Metabolic farnesyl-azide labeling pull-down in human NCI-H1975 lung cancer cells

NCI-H1975 lung adenocarcinoma cells were depleted of farnesyl pyrophosphate with lovastatin and then fed an azide-bearing farnesyl alcohol analogue. Cellular prenyltransferases attach the analogue to proteins ending in a CaaX motif. After lysis, the tagged proteins were clicked to biotin-alkyne and captured on streptavidin or NeutrAvidin beads. Labeled pull-downs were compared with pull-downs from cells that never received the probe.

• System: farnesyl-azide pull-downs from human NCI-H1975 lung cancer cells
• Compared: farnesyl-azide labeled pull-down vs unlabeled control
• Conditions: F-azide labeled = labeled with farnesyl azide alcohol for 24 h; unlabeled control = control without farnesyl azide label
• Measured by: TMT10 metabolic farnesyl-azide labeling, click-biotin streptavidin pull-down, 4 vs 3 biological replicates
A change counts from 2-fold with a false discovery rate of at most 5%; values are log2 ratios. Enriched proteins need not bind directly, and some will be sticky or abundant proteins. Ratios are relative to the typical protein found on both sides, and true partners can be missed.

Of 3466 proteins tested, 7 were enriched.

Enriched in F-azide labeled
Gene	Description	Log2 fold change
PEX19	Peroxisomal biogenesis factor 19	+2.0
DNAJA2	DnaJ homolog subfamily A member 2	+1.4
NRAS	GTPase NRas	+1.2
RHEB	GTP-binding protein Rheb	+1.2
RAP2C	Ras-related protein Rap-2c	+1.1
RAB10	Ras-related protein Rab-10	+1.1
RAP2A	Ras-related protein Rap-2a	+1.0

The enriched proteins carry C-terminal prenylation motifs, including the small GTPases NRAS, RHEB, RAP2A and RAP2C, the peroxisome import factor PEX19 and the chaperone DNAJA2. RAB10 is normally geranylgeranylated rather than farnesylated. Its presence fits the known use of this probe by more than one prenyltransferase, so the enriched proteins are best read as prenylation candidates.